EBF3 Transcription factor COE3, Homo sapiens

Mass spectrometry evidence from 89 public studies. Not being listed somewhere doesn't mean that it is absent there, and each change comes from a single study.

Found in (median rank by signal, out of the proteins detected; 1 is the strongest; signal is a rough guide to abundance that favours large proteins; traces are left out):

- induced neurons	no. 1100 of 7600 (3 studies, 350 to 2200)
- kidney organoids	no. 1300 of 3500 (1 study)
- pluripotent stem cell-derived neurons	no. 1500 of 4100 (1 study)
- LUHMES cells	no. 1600 of 4700 (2 studies, 1400 to 1900)
- iPSC-derived neurons	no. 2000 of 6800 (4 studies, 1400 to 3400)
- Mast97 cells	no. 2300 of 8700 (1 study)
- IMR-32 cells	no. 1400 of 3200 (1 study)
- NBL-S cells	no. 1600 of 3900 (1 study)
- MAST109 cells	no. 2500 of 8700 (1 study)
- MO3.13 cells	no. 1500 of 3200 (1 study)
- midbrain organoids	no. 2200 of 6300 (1 study)
- iPSC-derived cardiomyocytes	no. 3100 of 11000 (1 study)
- Flp-In T-REx 293 cells	no. 3000 of 8300 (1 study)
- A673 cells	no. 2700 of 6300 (1 study)
- medulloblastoma	no. 3000 of 7700 (2 studies, 2700 to 3300)
- AML cells	no. 3000 of 5700 (1 study)
- cortical organoids	no. 2900 of 4800 (1 study)
- subcutaneous adipose tissue	no. 3000 of 4800 (2 studies, 2500 to 3400)
- NB4 cells	no. 3400 of 6000 (1 study)
- bone marrow mesenchymal stem cells	no. 2800 of 4000 (1 study)
- SK-N-BE(2) cells (Homo sapiens with Human alphaherpesvirus 3)	no. 3500 of 5600 (1 study)
- neurons	no. 3600 of 5800 (1 study)
- BE(2)-C cells	no. 4100 of 7400 (1 study)
- cerebral organoids	no. 3800 of 6100 (2 studies, 3000 to 4600)
- KCNR cells	no. 4600 of 8700 (1 study)
- double-positive cells	no. 3800 of 5800 (1 study)
- Ewing sarcoma xenograft tumors (Homo sapiens with Mus musculus)	no. 3800 of 5600 (1 study)
- MV4-11 cells	no. 4600 of 8100 (2 studies, 4000 to 5200)
- HEK293T cells	no. 4600 of 7800 (9 studies, middle half 4400 to 4800)
- SK-N-BE(2) cells	no. 3900 of 5600 (1 study)
- HEK293 cells	no. 4800 of 8200 (13 studies, middle half 4300 to 5700)
- iPSC-derived neuronal cells	no. 4700 of 7600 (1 study)
- HAP1 cells	no. 4600 of 7400 (4 studies, 3900 to 5600)
- A375 cells	no. 4900 of 8000 (2 studies, 4900 to 5000)
- SH-SY5Y cells	no. 5700 of 8700 (1 study)
- lentoid bodies	no. 5900 of 8700 (1 study)

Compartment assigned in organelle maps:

- nucleus	Flp-In 293 cells, HEK293 cells, SGBS adipocytes, SGBS preadipocytes

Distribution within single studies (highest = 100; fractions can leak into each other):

- bone cancer cell lines 100, haematopoietic and lymphoid cancer cell lines 33, central nervous system cancer cell lines 29, autonomic ganglia cancer cell lines 27, down to soft tissue cancer cell lines 10

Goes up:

- 14 days of differentiation (PBS) vs undifferentiated — human neural stem cells differentiated in culture for 14 days vs human neural stem cells in culture — 2.4-fold (n=3)
- doxycycline-induced EWSR1-FLI1 knockdown vs untreated — human EW-22 Ewing sarcoma cells with doxycycline-inducible EWSR1-FLI1 shRNA — 2.2-fold (n=3)
- NDUFB10 knockout vs wild type — human HEK293T cells — 1.6-fold (n=3)
- Ngn2-induced neurons (18 days) vs hiPSCs — human hiPSC-derived Ngn2-induced neurons vs human hiPSCs — 88-fold (n=2)
- day 1 vs day 0 of neuronal differentiation — H9 human embryonic stem cells differentiating into induced neurons by NGN2 induction — 3.8-fold (n=2)
- day 2 vs day 0 of neuronal differentiation — H9 human embryonic stem cells differentiating into induced neurons by NGN2 induction — 7.4-fold (n=2)
- day 4 vs day 0 of neuronal differentiation — H9 human embryonic stem cells differentiating into induced neurons by NGN2 induction — 10-fold (n=2)
- day 6 vs day 0 of neuronal differentiation — H9 human embryonic stem cells differentiating into induced neurons by NGN2 induction — 26-fold (n=2); this study has 3 more such comparisons
- day 7 of neuronal induction vs undifferentiated iPSCs — human iPSC-derived cells carrying doxycycline-inducible NGN2, cultured feeder-free — 84-fold (n=3)
- day 14 of neuronal induction vs undifferentiated iPSCs — human iPSC-derived cells carrying doxycycline-inducible NGN2, cultured feeder-free — 52-fold (n=3)
- day 3 of neuronal differentiation vs undifferentiated iPSCs — human KOLF2.1J iPSCs differentiated into neurons in culture — 88-fold (n=5)
- day 7 of neuronal differentiation vs undifferentiated iPSCs — human KOLF2.1J iPSCs differentiated into neurons in culture — 98-fold (n=5)
- day 10 of neuronal differentiation vs undifferentiated iPSCs — human KOLF2.1J iPSCs differentiated into neurons in culture — 76-fold (n=5)
- day 14 of neuronal differentiation vs undifferentiated iPSCs — human KOLF2.1J iPSCs differentiated into neurons in culture — 64-fold (n=5); this study has 2 more such comparisons
- day 5 vs day 0 of doxycycline-induced NGN3 differentiation — human NGN3-inducible iPSC-derived neurons (NGN3m line) differentiated in culture — quantified only in Day 5 (n=3)
- day 5 vs day 3 of doxycycline-induced NGN3 differentiation — human NGN3-inducible iPSC-derived neurons (NGN3m line) differentiated in culture — 5.9-fold (n=3)
- chronic BRAF-inhibitor resistant vs parental, both DMSO-treated — human K029A melanoma cells — 18-fold (n=3)
- day 15 of differentiation vs day 0, wild type — human LUHMES cells differentiated towards neurons in culture — 5.6-fold (n=3)
- ALKAL2 with lorlatinib vs ALKAL2 alone, 24 h — human NB1 neuroblastoma cells — 1.5-fold (n=2)
- doxycycline-induced EWSR1-FLI1 knockdown vs untreated — human RD-ES Ewing sarcoma cells with doxycycline-inducible EWSR1-FLI1 shRNA — 2.6-fold (n=3)
- day 3 vs day 0 of neuronal induction, 2D culture — human ReNcell neural stem cells differentiated into neurons — 6-fold (n=2)
- day 8 vs day 0 of neuronal induction, 2D culture — human ReNcell neural stem cells differentiated into neurons — 2-fold (n=2)
- day 3 vs day 0 of neuronal induction, 3D culture — human ReNcell neural stem cells differentiated into neurons — 1.8-fold (n=2)
- day 8 vs day 0 of neuronal induction, 3D culture — human ReNcell neural stem cells differentiated into neurons — 1.8-fold (n=2)
- day 18 vs day 0 of neuronal induction, 3D culture — human ReNcell neural stem cells differentiated into neurons — 2-fold (n=2)

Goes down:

- osteogenic induction for 14 days vs growth medium (day 0), mock control cells — human ASC/TERT1 adipose-derived mesenchymal stem cells carrying an empty vector — 1.7-fold (n=3)
- hypoxia (1% O2, 1 week) vs normoxia (21% O2) — human HEK293 wild-type cells — 1.6-fold (n=3)
- chronic heat stress 39 °C for 4 days vs 37 °C, Hsp90α knockout — human HEK293T cells — 1.9-fold (n=3)
- iPSC 201B7 vs parental dermal fibroblasts — human induced pluripotent stem cells 201B7 vs human dermal fibroblasts HDF1388 in culture — quantified only in Fibroblasts (n=3)
- differentiation day 3 (72 h) vs proliferating myoblasts (day -1) — immortalized human KM155C25 skeletal muscle satellite cells — 1.5-fold (n=3)
- differentiation day 4 (96 h) vs proliferating myoblasts (day -1) — immortalized human KM155C25 skeletal muscle satellite cells — 1.5-fold (n=3)
- PMA (96 h) vs untreated — human MO3.13 oligodendroglial cell line — 2.8-fold (n=3)
- day 120 vs day 40 in hSYN1::dTomato+ neurons — hSYN1::dTomato-positive cells FACS-sorted from telencephalic organoids grown from human H9 dual reporter stem cells — 4.8-fold (n=3)
- PMA-differentiated M0 macrophages vs undifferentiated THP-1 monocytes — PMA-differentiated human THP-1 macrophages vs human THP-1 cells — quantified only in THP-1 monocytes (n=3)

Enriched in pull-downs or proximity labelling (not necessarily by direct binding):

- N-terminal miniTurbo-SOX10 pull-down vs NLS-miniTurbo control — streptavidin pull-downs of biotinylated proteins from human A375 melanoma cells expressing miniTurbo-tagged SOX10 vs streptavidin pull-downs of biotinylated proteins from human A375 melanoma cells expressing nuclear-localized miniTurbo — quantified only in mT-SOX10 (n=3)
- AMANZI G RNA pull-down vs sense control RNA pull-down — RNA pull-downs from nuclear extract of human cultured cells — 2.9-fold (n=3)
- EYA4-APEX vs cytosolic APEX — APEX proximity-labelling streptavidin pull-downs from human HEK293 cells expressing mu-opioid receptor — 5-fold (n=3)
- AMP-Rlig1 pull-down vs bead control, unstressed cells — pull-downs with recombinant AMP-Rlig1 from lysates of human HEK293 Rlig1-knockout cells vs pull-downs with beads alone from lysates of human HEK293 Rlig1-knockout cells — 23-fold (n=3)
- K57A-Rlig1 pull-down vs bead control, unstressed cells — pull-downs with recombinant K57A-Rlig1 from lysates of human HEK293 Rlig1-knockout cells vs pull-downs with beads alone from lysates of human HEK293 Rlig1-knockout cells — 5-fold (n=3)
- AMP-Rlig1 pull-down vs bead control, menadione-treated cells — pull-downs with recombinant AMP-Rlig1 from lysates of human HEK293 Rlig1-knockout cells vs pull-downs with beads alone from lysates of human HEK293 Rlig1-knockout cells — 7.2-fold (n=3)
- N-terminal BirA-PAX3-FOXO1 proximity labelling vs BirA alone — streptavidin pull-downs of biotinylated proteins from human HEK293T cells — 9.2-fold (n=4)
- C-terminal BirA-PAX3-FOXO1 proximity labelling vs BirA alone — streptavidin pull-downs of biotinylated proteins from human HEK293T cells — 4.2-fold (n=4)
- MAFG miniTurbo pull-down (DMSO) vs NLS-miniTurbo control — streptavidin pull-downs of biotinylated proteins from human HEK293T cells expressing miniTurbo fusions — quantified only in MAFG DMSO (n=2)

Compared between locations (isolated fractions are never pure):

- nuclear fraction vs cytoplasmic fraction — Homo sapiens HEK293F cells — quantified only in nucleus input (n=4)
- neurites vs somata, wild-type ZNF804A — Homo sapiens iPSC-derived cortical neurons — 2.5-fold lower (n=5)

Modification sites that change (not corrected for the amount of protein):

- S468 phosphorylation (Q9H4W6): MRTX1257 (72 h) vs DMSO — human SW837 colorectal cancer cells — 3.2-fold higher (n=4)